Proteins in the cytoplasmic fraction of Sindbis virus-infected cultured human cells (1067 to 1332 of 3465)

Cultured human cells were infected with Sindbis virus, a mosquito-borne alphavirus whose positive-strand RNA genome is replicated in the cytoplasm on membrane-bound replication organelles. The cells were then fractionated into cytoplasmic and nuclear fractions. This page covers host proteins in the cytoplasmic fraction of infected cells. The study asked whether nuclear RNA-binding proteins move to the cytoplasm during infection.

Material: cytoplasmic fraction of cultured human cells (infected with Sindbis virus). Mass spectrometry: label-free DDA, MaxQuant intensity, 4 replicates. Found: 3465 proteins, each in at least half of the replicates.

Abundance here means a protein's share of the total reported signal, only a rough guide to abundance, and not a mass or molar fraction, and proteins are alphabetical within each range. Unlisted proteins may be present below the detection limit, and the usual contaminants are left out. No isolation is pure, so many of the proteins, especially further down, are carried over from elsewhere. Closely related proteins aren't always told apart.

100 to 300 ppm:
{"Symbol": "ADRM1", "Accession": "Q16186", "Protein": "Proteasomal ubiquitin receptor ADRM1"}
{"Symbol": "AHCYL1", "Accession": "O43865", "Protein": "S-adenosylhomocysteine hydrolase-like protein 1"}
{"Symbol": "AP1G1", "Accession": "O43747", "Protein": "AP-1 complex subunit gamma-1"}
{"Symbol": "ATP5F1D", "Accession": "P30049", "Protein": "ATP synthase F(1) complex subunit delta, mitochondrial"}
{"Symbol": "CBR3", "Accession": "O75828", "Protein": "Carbonyl reductase [NADPH] 3"}
{"Symbol": "CCDC6", "Accession": "Q16204", "Protein": "Coiled-coil domain-containing protein 6"}
{"Symbol": "CIAPIN1", "Accession": "Q6FI81", "Protein": "Anamorsin"}
{"Symbol": "COPS5", "Accession": "Q92905", "Protein": "COP9 signalosome complex subunit 5"}
{"Symbol": "COPS8", "Accession": "Q99627", "Protein": "COP9 signalosome complex subunit 8"}
{"Symbol": "COPZ1", "Accession": "P61923", "Protein": "Coatomer subunit zeta-1"}
{"Symbol": "CPD", "Accession": "O75976", "Protein": "Carboxypeptidase D"}
{"Symbol": "CPOX", "Accession": "P36551", "Protein": "Oxygen-dependent coproporphyrinogen-III oxidase, mitochondrial"}
{"Symbol": "CTSD", "Accession": "P07339", "Protein": "Cathepsin D"}
{"Symbol": "CYRIB", "Accession": "Q9NUQ9", "Protein": "CYFIP-related Rac1 interactor B"}
{"Symbol": "DNAJB1", "Accession": "P25685", "Protein": "DnaJ homolog subfamily B member 1"}
{"Symbol": "DNAJC2", "Accession": "Q99543", "Protein": "DnaJ homolog subfamily C member 2"}
{"Symbol": "DSTN", "Accession": "P60981", "Protein": "Destrin"}
{"Symbol": "EEA1", "Accession": "Q15075", "Protein": "Early endosome antigen 1"}
{"Symbol": "EIF1/EIF1B", "Accession": "P41567", "Protein": "Eukaryotic translation initiation factor 1"}
{"Symbol": "EMC1", "Accession": "Q8N766", "Protein": "ER membrane protein complex subunit 1"}
{"Symbol": "FAM98B", "Accession": "Q52LJ0", "Protein": "Protein FAM98B"}
{"Symbol": "GIGYF2", "Accession": "Q6Y7W6", "Protein": "GRB10-interacting GYF protein 2"}
{"Symbol": "GTPBP4", "Accession": "Q9BZE4", "Protein": "GTP-binding protein 4"}
{"Symbol": "HEBP2", "Accession": "Q9Y5Z4", "Protein": "Heme-binding protein 2"}
{"Symbol": "HMOX2", "Accession": "P30519", "Protein": "Heme oxygenase 2"}
{"Symbol": "ITGB1", "Accession": "P05556", "Protein": "Integrin beta-1"}
{"Symbol": "MT-CO2", "Accession": "P00403", "Protein": "Cytochrome c oxidase subunit 2"}
{"Symbol": "MTCH2", "Accession": "Q9Y6C9", "Protein": "Mitochondrial carrier homolog 2"}
{"Symbol": "MTHFD1L", "Accession": "Q6UB35", "Protein": "Monofunctional C1-tetrahydrofolate synthase, mitochondrial"}
{"Symbol": "MYCBP", "Accession": "Q99417", "Protein": "c-Myc-binding protein"}
{"Symbol": "NCAPG", "Accession": "Q9BPX3", "Protein": "Condensin complex subunit 3"}
{"Symbol": "NCLN", "Accession": "Q969V3", "Protein": "BOS complex subunit NCLN"}
{"Symbol": "NIPSNAP1", "Accession": "Q9BPW8", "Protein": "Protein NipSnap homolog 1"}
{"Symbol": "NLE1", "Accession": "Q9NVX2", "Protein": "Notchless protein homolog 1"}
{"Symbol": "NPLOC4", "Accession": "Q8TAT6", "Protein": "Nuclear protein localization protein 4 homolog"}
{"Symbol": "PAPOLA", "Accession": "P51003", "Protein": "Poly(A) polymerase alpha"}
{"Symbol": "PLOD1", "Accession": "Q02809", "Protein": "Procollagen-lysine,2-oxoglutarate 5-dioxygenase 1"}
{"Symbol": "PTMS", "Accession": "P20962", "Protein": "Parathymosin"}
{"Symbol": "PWP1", "Accession": "Q13610", "Protein": "Periodic tryptophan protein 1 homolog"}
{"Symbol": "RAB10", "Accession": "P61026", "Protein": "Ras-related protein Rab-10"}
{"Symbol": "RPRD1B", "Accession": "Q9NQG5", "Protein": "Regulation of nuclear pre-mRNA domain-containing protein 1B"}
{"Symbol": "SARNP", "Accession": "P82979", "Protein": "SAP domain-containing ribonucleoprotein"}
{"Symbol": "SLC12A2", "Accession": "P55011", "Protein": "Solute carrier family 12 member 2"}
{"Symbol": "SNX3", "Accession": "O60493", "Protein": "Sorting nexin-3"}
{"Symbol": "SRP54", "Accession": "P61011", "Protein": "Signal recognition particle subunit SRP54"}
{"Symbol": "TCEA1", "Accession": "P23193", "Protein": "Transcription elongation factor A protein 1"}
{"Symbol": "TMED2", "Accession": "Q15363", "Protein": "Transmembrane emp24 domain-containing protein 2"}
{"Symbol": "TRIM25", "Accession": "Q14258", "Protein": "E3 ubiquitin/ISG15 ligase TRIM25"}
{"Symbol": "TWF2", "Accession": "Q6IBS0", "Protein": "Twinfilin-2"}
{"Symbol": "UBA6", "Accession": "A0AVT1", "Protein": "Ubiquitin-like modifier-activating enzyme 6"}
{"Symbol": "UNC45A", "Accession": "Q9H3U1", "Protein": "Protein unc-45 homolog A"}
{"Symbol": "USP10", "Accession": "Q14694", "Protein": "Ubiquitin carboxyl-terminal hydrolase 10"}
{"Symbol": "VAMP3", "Accession": "Q15836", "Protein": "Vesicle-associated membrane protein 3"}
{"Symbol": "VRK1", "Accession": "Q99986", "Protein": "Serine/threonine-protein kinase VRK1"}
{"Symbol": "YTHDF2", "Accession": "Q9Y5A9", "Protein": "YTH domain-containing family protein 2"}
{"Symbol": "ZFR", "Accession": "Q96KR1", "Protein": "Zinc finger RNA-binding protein"}

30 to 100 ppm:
{"Gene": "ACADSB", "Protein id": "P45954", "Protein": "Short/branched chain specific acyl-CoA dehydrogenase, mitochondrial"}
{"Gene": "ACO1", "Protein id": "P21399", "Protein": "Cytoplasmic aconitate hydratase"}
{"Gene": "ACTL6A", "Protein id": "O96019", "Protein": "Actin-like protein 6A"}
{"Gene": "ADI1", "Protein id": "Q9BV57", "Protein": "Acireductone dioxygenase"}
{"Gene": "ADK", "Protein id": "P55263", "Protein": "Adenosine kinase"}
{"Gene": "AFG3L2", "Protein id": "Q9Y4W6", "Protein": "Mitochondrial inner membrane m-AAA protease component AFG3L2"}
{"Gene": "AGL", "Protein id": "P35573", "Protein": "Glycogen debranching enzyme"}
{"Gene": "AK4", "Protein id": "P27144", "Protein": "Adenylate kinase 4, mitochondrial"}
{"Gene": "ALDH3A2", "Protein id": "P51648", "Protein": "Aldehyde dehydrogenase family 3 member A2"}
{"Gene": "AP2B1", "Protein id": "P63010", "Protein": "AP-2 complex subunit beta"}
{"Gene": "AP3M1", "Protein id": "Q9Y2T2", "Protein": "AP-3 complex subunit mu-1"}
{"Gene": "ARL1", "Protein id": "P40616", "Protein": "ADP-ribosylation factor-like protein 1"}
{"Gene": "ARL8A", "Protein id": "Q96BM9", "Protein": "ADP-ribosylation factor-like protein 8A"}
{"Gene": "ATP5ME", "Protein id": "P56385", "Protein": "ATP synthase F(0) complex subunit e, mitochondrial"}
{"Gene": "ATP5MK", "Protein id": "Q96IX5", "Protein": "ATP synthase F(0) complex subunit k, mitochondrial"}
{"Gene": "ATP6V1B2", "Protein id": "P21281", "Protein": "V-type proton ATPase subunit B, brain isoform"}
{"Gene": "BAG2", "Protein id": "O95816", "Protein": "BAG family molecular chaperone regulator 2"}
{"Gene": "BRIX1", "Protein id": "Q8TDN6", "Protein": "Ribosome biogenesis protein BRX1 homolog"}
{"Gene": "BYSL", "Protein id": "Q13895", "Protein": "Bystin"}
{"Gene": "C21orf58/SH3RF3", "Protein id": "P58505", "Protein": "Uncharacterized protein C21orf58"}
{"Gene": "CAPN2", "Protein id": "P17655", "Protein": "Calpain-2 catalytic subunit"}
{"Gene": "CARM1", "Protein id": "Q86X55", "Protein": "Histone-arginine methyltransferase CARM1"}
{"Gene": "CAST", "Protein id": "P20810", "Protein": "Calpastatin"}
{"Gene": "CFL2", "Protein id": "Q9Y281", "Protein": "Cofilin-2"}
{"Gene": "CHMP5", "Protein id": "Q9NZZ3", "Protein": "Charged multivesicular body protein 5"}
{"Gene": "COX5A", "Protein id": "P20674", "Protein": "Cytochrome c oxidase subunit 5A, mitochondrial"}
{"Gene": "COX6C", "Protein id": "P09669", "Protein": "Cytochrome c oxidase subunit 6C"}
{"Gene": "COX7A2", "Protein id": "P14406", "Protein": "Cytochrome c oxidase subunit 7A2, mitochondrial"}
{"Gene": "CPNE3", "Protein id": "O75131", "Protein": "Copine-3"}
{"Gene": "CPVL", "Protein id": "Q9H3G5", "Protein": "Probable serine carboxypeptidase CPVL"}
{"Gene": "CRYZ", "Protein id": "Q08257", "Protein": "Quinone oxidoreductase"}
{"Gene": "CTBP2", "Protein id": "P56545", "Protein": "C-terminal-binding protein 2"}
{"Gene": "CTNNBL1", "Protein id": "Q8WYA6", "Protein": "Beta-catenin-like protein 1"}
{"Gene": "CUL3", "Protein id": "Q13618", "Protein": "Cullin-3"}
{"Gene": "CWF19L1", "Protein id": "Q69YN2", "Protein": "CWF19-like protein 1"}
{"Gene": "CYC1", "Protein id": "P08574", "Protein": "Cytochrome c1, heme protein, mitochondrial"}
{"Gene": "CZIB", "Protein id": "Q9NWV4", "Protein": "CXXC motif containing zinc binding protein"}
{"Gene": "DDI2", "Protein id": "Q5TDH0", "Protein": "Protein DDI1 homolog 2"}
{"Gene": "DEK", "Protein id": "P35659", "Protein": "Protein DEK"}
{"Gene": "DFFA", "Protein id": "O00273", "Protein": "DNA fragmentation factor subunit alpha"}
{"Gene": "DHFR", "Protein id": "P00374", "Protein": "Dihydrofolate reductase"}
{"Gene": "DNAAF5", "Protein id": "Q86Y56", "Protein": "Dynein axonemal assembly factor 5"}
{"Gene": "DPM1", "Protein id": "O60762", "Protein": "Dolichol-phosphate mannosyltransferase subunit 1"}
{"Gene": "DST", "Protein id": "Q03001", "Protein": "Dystonin"}
{"Gene": "ECI1", "Protein id": "P42126", "Protein": "Enoyl-CoA delta isomerase 1, mitochondrial"}
{"Gene": "ECI2", "Protein id": "O75521", "Protein": "Enoyl-CoA delta isomerase 2"}
{"Gene": "EHD4", "Protein id": "Q9H223", "Protein": "EH domain-containing protein 4"}
{"Gene": "EIF2B3", "Protein id": "Q9NR50", "Protein": "Translation initiation factor eIF2B subunit gamma"}
{"Gene": "EIF4A2", "Protein id": "Q14240", "Protein": "Eukaryotic initiation factor 4A-II"}
{"Gene": "EIF4E", "Protein id": "P06730", "Protein": "Eukaryotic translation initiation factor 4E"}
{"Gene": "ELOC", "Protein id": "Q15369", "Protein": "Elongin-C"}
{"Gene": "ENOPH1", "Protein id": "Q9UHY7", "Protein": "Enolase-phosphatase E1"}
{"Gene": "ERO1A", "Protein id": "Q96HE7", "Protein": "ERO1-like protein alpha"}
{"Gene": "ERP44", "Protein id": "Q9BS26", "Protein": "Endoplasmic reticulum resident protein 44"}
{"Gene": "FAF2", "Protein id": "Q96CS3", "Protein": "FAS-associated factor 2"}
{"Gene": "FAM98A", "Protein id": "Q8NCA5", "Protein": "Protein FAM98A"}
{"Gene": "FDFT1", "Protein id": "P37268", "Protein": "Squalene synthase"}
{"Gene": "FERMT2", "Protein id": "Q96AC1", "Protein": "Fermitin family homolog 2"}
{"Gene": "FKBP10", "Protein id": "Q96AY3", "Protein": "Peptidyl-prolyl cis-trans isomerase FKBP10"}
{"Gene": "FKBP8", "Protein id": "Q14318", "Protein": "Peptidyl-prolyl cis-trans isomerase FKBP8"}
{"Gene": "FXR2", "Protein id": "P51116", "Protein": "RNA-binding protein FXR2"}
{"Gene": "GALK1", "Protein id": "P51570", "Protein": "Galactokinase"}
{"Gene": "GCLM", "Protein id": "P48507", "Protein": "Glutamate--cysteine ligase regulatory subunit"}
{"Gene": "GGCT", "Protein id": "O75223", "Protein": "Gamma-glutamylcyclotransferase"}
{"Gene": "GNB1", "Protein id": "P62873", "Protein": "Guanine nucleotide-binding protein G(I)/G(S)/G(T) subunit beta-1"}
{"Gene": "GOLGB1", "Protein id": "Q14789", "Protein": "Golgin subfamily B member 1"}
{"Gene": "GPKOW", "Protein id": "Q92917", "Protein": "G-patch domain and KOW motifs-containing protein"}
{"Gene": "GRB2", "Protein id": "P62993", "Protein": "Growth factor receptor-bound protein 2"}
{"Gene": "GSTK1", "Protein id": "Q9Y2Q3", "Protein": "Glutathione S-transferase kappa 1"}
{"Gene": "GSTM3", "Protein id": "P21266", "Protein": "Glutathione S-transferase Mu 3"}
{"Gene": "HDAC1", "Protein id": "Q13547", "Protein": "Histone deacetylase 1"}
{"Gene": "HDDC2", "Protein id": "Q7Z4H3", "Protein": "5'-deoxynucleotidase HDDC2"}
{"Gene": "HEXA", "Protein id": "P06865", "Protein": "Beta-hexosaminidase subunit alpha"}
{"Gene": "HK2", "Protein id": "P52789", "Protein": "Hexokinase-2"}
{"Gene": "HMGN3", "Protein id": "Q15651", "Protein": "High mobility group nucleosome-binding domain-containing protein 3"}
{"Gene": "HNRNPH3", "Protein id": "P31942", "Protein": "Heterogeneous nuclear ribonucleoprotein H3"}
{"Gene": "HSPBP1", "Protein id": "Q9NZL4", "Protein": "Hsp70-binding protein 1"}
{"Gene": "IGF2BP3", "Protein id": "O00425", "Protein": "Insulin-like growth factor 2 mRNA-binding protein 3"}
{"Gene": "IPO9", "Protein id": "Q96P70", "Protein": "Importin-9"}
{"Gene": "IQGAP2", "Protein id": "Q13576", "Protein": "Ras GTPase-activating-like protein IQGAP2"}
{"Gene": "ISOC1", "Protein id": "Q96CN7", "Protein": "Isochorismatase domain-containing protein 1"}
{"Gene": "KDM1A", "Protein id": "O60341", "Protein": "Lysine-specific histone demethylase 1A"}
{"Gene": "KIF11", "Protein id": "P52732", "Protein": "Kinesin-like protein KIF11"}
{"Gene": "KPNA6/KPNA5", "Protein id": "O60684", "Protein": "Importin subunit alpha-7"}
{"Gene": "KTN1", "Protein id": "Q86UP2", "Protein": "Kinectin"}
{"Gene": "LASP1", "Protein id": "Q14847", "Protein": "LIM and SH3 domain protein 1"}
{"Gene": "LRPAP1", "Protein id": "P30533", "Protein": "Alpha-2-macroglobulin receptor-associated protein"}
{"Gene": "LSM3", "Protein id": "P62310", "Protein": "U6 snRNA-associated Sm-like protein LSm3"}
{"Gene": "MAPK1", "Protein id": "P28482", "Protein": "Mitogen-activated protein kinase 1"}
{"Gene": "MEPCE", "Protein id": "Q7L2J0", "Protein": "7SK snRNA methylphosphate capping enzyme"}
{"Gene": "MESD", "Protein id": "Q14696", "Protein": "LRP chaperone MESD"}
{"Gene": "MIA3", "Protein id": "Q5JRA6", "Protein": "Transport and Golgi organization protein 1 homolog"}
{"Gene": "MKI67", "Protein id": "P46013", "Protein": "Proliferation marker protein Ki-67"}
{"Gene": "MOGS", "Protein id": "Q13724", "Protein": "Mannosyl-oligosaccharide glucosidase"}
{"Gene": "MPST", "Protein id": "P25325", "Protein": "3-mercaptopyruvate sulfurtransferase"}
{"Gene": "MRPL37", "Protein id": "Q9BZE1", "Protein": "Large ribosomal subunit protein mL37"}
{"Gene": "MRPS22", "Protein id": "P82650", "Protein": "Small ribosomal subunit protein mS22"}
{"Gene": "MTAP", "Protein id": "Q13126", "Protein": "S-methyl-5'-thioadenosine phosphorylase"}
{"Gene": "MTREX", "Protein id": "P42285", "Protein": "Exosome RNA helicase MTR4"}
{"Gene": "MYH14", "Protein id": "Q7Z406", "Protein": "Myosin-14"}
{"Gene": "NAE1", "Protein id": "Q13564", "Protein": "NEDD8-activating enzyme E1 regulatory subunit"}
{"Gene": "NCAPH", "Protein id": "Q15003", "Protein": "Condensin complex subunit 2"}
{"Gene": "NCKAP1", "Protein id": "Q9Y2A7", "Protein": "Nck-associated protein 1"}
{"Gene": "NEDD8", "Protein id": "Q15843", "Protein": "Ubiquitin-like protein NEDD8"}
{"Gene": "NENF", "Protein id": "Q9UMX5", "Protein": "Neudesin"}
{"Gene": "NHLRC2", "Protein id": "Q8NBF2", "Protein": "NHL repeat-containing protein 2"}
{"Gene": "NSDHL", "Protein id": "Q15738", "Protein": "Sterol-4-alpha-carboxylate 3-dehydrogenase, decarboxylating"}
{"Gene": "NT5DC1", "Protein id": "Q5TFE4", "Protein": "5'-nucleotidase domain-containing protein 1"}
{"Gene": "NUFIP2", "Protein id": "Q7Z417", "Protein": "FMR1-interacting protein NUFIP2"}
{"Gene": "NUP93", "Protein id": "Q8N1F7", "Protein": "Nuclear pore complex protein Nup93"}
{"Gene": "PACSIN2", "Protein id": "Q9UNF0", "Protein": "Protein kinase C and casein kinase substrate in neurons protein 2"}
{"Gene": "PAPSS1", "Protein id": "O43252", "Protein": "Bifunctional 3'-phosphoadenosine 5'-phosphosulfate synthase 1"}
{"Gene": "PBK", "Protein id": "Q96KB5", "Protein": "Lymphokine-activated killer T-cell-originated protein kinase"}
{"Gene": "PDCD10", "Protein id": "Q9BUL8", "Protein": "Programmed cell death protein 10"}
{"Gene": "PDCD11", "Protein id": "Q14690", "Protein": "Protein RRP5 homolog"}
{"Gene": "PES1", "Protein id": "O00541", "Protein": "Pescadillo homolog"}
{"Gene": "PITHD1", "Protein id": "Q9GZP4", "Protein": "PITH domain-containing protein 1"}
{"Gene": "PLAA", "Protein id": "Q9Y263", "Protein": "Phospholipase A-2-activating protein"}
{"Gene": "PLIN3", "Protein id": "O60664", "Protein": "Perilipin-3"}
{"Gene": "PNN", "Protein id": "Q9H307", "Protein": "Pinin"}
{"Gene": "POFUT1", "Protein id": "Q9H488", "Protein": "GDP-fucose protein O-fucosyltransferase 1"}
{"Gene": "POLDIP2", "Protein id": "Q9Y2S7", "Protein": "Polymerase delta-interacting protein 2"}
{"Gene": "POLR2H", "Protein id": "P52434", "Protein": "DNA-directed RNA polymerases I, II, and III subunit RPABC3"}
{"Gene": "POR", "Protein id": "P16435", "Protein": "NADPH--cytochrome P450 reductase"}
{"Gene": "PPIF", "Protein id": "P30405", "Protein": "Peptidyl-prolyl cis-trans isomerase F, mitochondrial"}
{"Gene": "PPME1", "Protein id": "Q9Y570", "Protein": "Protein phosphatase methylesterase 1"}
{"Gene": "PPP1CC", "Protein id": "P36873", "Protein": "Serine/threonine-protein phosphatase PP1-gamma catalytic subunit"}
{"Gene": "PPP1R8", "Protein id": "Q12972", "Protein": "Nuclear inhibitor of protein phosphatase 1"}
{"Gene": "PPP2R5D", "Protein id": "Q14738", "Protein": "Serine/threonine-protein phosphatase 2A 56 kDa regulatory subunit delta isoform"}
{"Gene": "PPT1", "Protein id": "P50897", "Protein": "Palmitoyl-protein thioesterase 1"}
{"Gene": "PRDX5", "Protein id": "P30044", "Protein": "Peroxiredoxin-5, mitochondrial"}
{"Gene": "PRKAR2A", "Protein id": "P13861", "Protein": "cAMP-dependent protein kinase type II-alpha regulatory subunit"}
{"Gene": "PRRC1", "Protein id": "Q96M27", "Protein": "Protein PRRC1"}
{"Gene": "PSIP1", "Protein id": "O75475", "Protein": "PC4 and SFRS1-interacting protein"}
{"Gene": "PSMF1", "Protein id": "Q92530", "Protein": "Proteasome inhibitor PI31 subunit"}
{"Gene": "PTRH2", "Protein id": "Q9Y3E5", "Protein": "Peptidyl-tRNA hydrolase 2, mitochondrial"}
{"Gene": "PYGB", "Protein id": "P11216", "Protein": "Glycogen phosphorylase, brain form"}
{"Gene": "PYM1", "Protein id": "Q9BRP8", "Protein": "Partner of Y14 and mago"}
{"Gene": "RAB18", "Protein id": "Q9NP72", "Protein": "Ras-related protein Rab-18"}
{"Gene": "RAB3GAP2", "Protein id": "Q9H2M9", "Protein": "Rab3 GTPase-activating protein non-catalytic subunit"}
{"Gene": "RAB8A", "Protein id": "P61006", "Protein": "Ras-related protein Rab-8A"}
{"Gene": "RALA", "Protein id": "P11233", "Protein": "Ras-related protein Ral-A"}
{"Gene": "RANBP3", "Protein id": "Q9H6Z4", "Protein": "Ran-binding protein 3"}
{"Gene": "RASAL2", "Protein id": "Q9UJF2", "Protein": "Ras GTPase-activating protein nGAP"}
{"Gene": "RAVER1", "Protein id": "Q8IY67", "Protein": "Ribonucleoprotein PTB-binding 1"}
{"Gene": "RBMX", "Protein id": "P38159", "Protein": "RNA-binding motif protein, X chromosome"}
{"Gene": "RER1", "Protein id": "O15258", "Protein": "Protein RER1"}
{"Gene": "RFC4", "Protein id": "P35249", "Protein": "Replication factor C subunit 4"}
{"Gene": "RNF40", "Protein id": "O75150", "Protein": "E3 ubiquitin-protein ligase BRE1B"}
{"Gene": "RNPS1", "Protein id": "Q15287", "Protein": "RNA-binding protein with serine-rich domain 1"}
{"Gene": "RO60", "Protein id": "P10155", "Protein": "RNA-binding protein RO60"}
{"Gene": "RPAP3", "Protein id": "Q9H6T3", "Protein": "RNA polymerase II-associated protein 3"}
{"Gene": "RRM2", "Protein id": "P31350", "Protein": "Ribonucleoside-diphosphate reductase subunit M2"}
{"Gene": "RRP12", "Protein id": "Q5JTH9", "Protein": "RRP12-like protein"}
{"Gene": "RSL1D1", "Protein id": "O76021", "Protein": "Ribosomal L1 domain-containing protein 1"}
{"Gene": "SACM1L", "Protein id": "Q9NTJ5", "Protein": "Phosphatidylinositol-3-phosphatase SAC1"}
{"Gene": "SARS2", "Protein id": "Q9NP81", "Protein": "Serine--tRNA ligase, mitochondrial"}
{"Gene": "SEC13", "Protein id": "P55735", "Protein": "Protein SEC13 homolog"}
{"Gene": "SEC16A", "Protein id": "O15027", "Protein": "Protein transport protein Sec16A"}
{"Gene": "SEC61B", "Protein id": "P60468", "Protein": "Protein transport protein Sec61 subunit beta"}
{"Gene": "SF3A2", "Protein id": "Q15428", "Protein": "Splicing factor 3A subunit 2"}
{"Gene": "SF3B4", "Protein id": "Q15427", "Protein": "Splicing factor 3B subunit 4"}
{"Gene": "SHMT1", "Protein id": "P34896", "Protein": "Serine hydroxymethyltransferase, cytosolic"}
{"Gene": "SKP1", "Protein id": "P63208", "Protein": "S-phase kinase-associated protein 1"}
{"Gene": "SNRPB2", "Protein id": "P08579", "Protein": "U2 small nuclear ribonucleoprotein B''"}
{"Gene": "SNX6", "Protein id": "Q9UNH7", "Protein": "Sorting nexin-6"}
{"Gene": "SRPRB", "Protein id": "Q9Y5M8", "Protein": "Signal recognition particle receptor subunit beta"}
{"Gene": "SRSF6", "Protein id": "Q13247", "Protein": "Serine/arginine-rich splicing factor 6"}
{"Gene": "SRSF7", "Protein id": "Q16629", "Protein": "Serine/arginine-rich splicing factor 7"}
{"Gene": "SSR1", "Protein id": "P43307", "Protein": "Translocon-associated protein subunit alpha"}
{"Gene": "STAT1", "Protein id": "P42224", "Protein": "Signal transducer and activator of transcription 1-alpha/beta"}
{"Gene": "STK26/STK24", "Protein id": "Q9P289", "Protein": "Serine/threonine-protein kinase 26"}
{"Gene": "STT3A", "Protein id": "P46977", "Protein": "Dolichyl-diphosphooligosaccharide--protein glycosyltransferase subunit STT3A"}
{"Gene": "STT3B", "Protein id": "Q8TCJ2", "Protein": "Dolichyl-diphosphooligosaccharide--protein glycosyltransferase subunit STT3B"}
{"Gene": "STX7", "Protein id": "O15400", "Protein": "Syntaxin-7"}
{"Gene": "SUCLA2", "Protein id": "Q9P2R7", "Protein": "Succinate--CoA ligase [ADP-forming] subunit beta, mitochondrial"}
{"Gene": "SUCLG1", "Protein id": "P53597", "Protein": "Succinate--CoA ligase [ADP/GDP-forming] subunit alpha, mitochondrial"}
{"Gene": "SUCLG2", "Protein id": "Q96I99", "Protein": "Succinate--CoA ligase [GDP-forming] subunit beta, mitochondrial"}
{"Gene": "SYNE1", "Protein id": "Q8NF91", "Protein": "Nesprin-1"}
{"Gene": "TBC1D15", "Protein id": "Q8TC07", "Protein": "TBC1 domain family member 15"}
{"Gene": "TBRG4", "Protein id": "Q969Z0", "Protein": "FAST kinase domain-containing protein 4"}
{"Gene": "THOP1", "Protein id": "P52888", "Protein": "Thimet oligopeptidase"}
{"Gene": "TIAL1", "Protein id": "Q01085", "Protein": "Nucleolysin TIAR"}
{"Gene": "TM9SF2", "Protein id": "Q99805", "Protein": "Transmembrane 9 superfamily member 2"}
{"Gene": "TM9SF3", "Protein id": "Q9HD45", "Protein": "Transmembrane 9 superfamily member 3"}
{"Gene": "TMSB10", "Protein id": "P63313", "Protein": "Thymosin beta-10"}
{"Gene": "TOR1AIP1", "Protein id": "Q5JTV8", "Protein": "Torsin-1A-interacting protein 1"}
{"Gene": "TPD52", "Protein id": "P55327", "Protein": "Tumor protein D52"}
{"Gene": "TPM2", "Protein id": "P07951", "Protein": "Tropomyosin beta chain"}
{"Gene": "TTN", "Protein id": "Q8WZ42", "Protein": "Titin"}
{"Gene": "TUBGCP2", "Protein id": "Q9BSJ2", "Protein": "Gamma-tubulin complex component 2"}
{"Gene": "U2AF1", "Protein id": "Q01081", "Protein": "Splicing factor U2AF 35 kDa subunit"}
{"Gene": "UAP1", "Protein id": "Q16222", "Protein": "UDP-N-acetylhexosamine pyrophosphorylase"}
{"Gene": "UBE2D3/UBE2D2", "Protein id": "P61077", "Protein": "Ubiquitin-conjugating enzyme E2 D3"}
{"Gene": "UBXN1", "Protein id": "Q04323", "Protein": "UBX domain-containing protein 1"}
{"Gene": "UFD1", "Protein id": "Q92890", "Protein": "Ubiquitin recognition factor in ER-associated degradation protein 1"}
{"Gene": "UFM1", "Protein id": "P61960", "Protein": "Ubiquitin-fold modifier 1"}
{"Gene": "UGDH", "Protein id": "O60701", "Protein": "UDP-glucose 6-dehydrogenase"}
{"Gene": "UGP2", "Protein id": "Q16851", "Protein": "UTP--glucose-1-phosphate uridylyltransferase"}
{"Gene": "VPS29", "Protein id": "Q9UBQ0", "Protein": "Vacuolar protein sorting-associated protein 29"}
{"Gene": "VPS4B", "Protein id": "O75351", "Protein": "Vacuolar protein sorting-associated protein 4B"}
{"Gene": "VTA1", "Protein id": "Q9NP79", "Protein": "Vacuolar protein sorting-associated protein VTA1 homolog"}
{"Gene": "WAPL", "Protein id": "Q7Z5K2", "Protein": "Wings apart-like protein homolog"}
{"Gene": "WBP2", "Protein id": "Q969T9", "Protein": "WW domain-binding protein 2"}
{"Gene": "WDR12", "Protein id": "Q9GZL7", "Protein": "Ribosome biogenesis protein WDR12"}
{"Gene": "XPO7", "Protein id": "Q9UIA9", "Protein": "Exportin-7"}
{"Gene": "YKT6", "Protein id": "O15498", "Protein": "Synaptobrevin homolog YKT6"}
{"Gene": "YTHDC2", "Protein id": "Q9H6S0", "Protein": "3'-5' RNA helicase YTHDC2"}
{"Gene": "ZC3HAV1", "Protein id": "Q7Z2W4", "Protein": "Zinc finger CCCH-type antiviral protein 1"}
{"Gene": "ZYX", "Protein id": "Q15942", "Protein": "Zyxin"}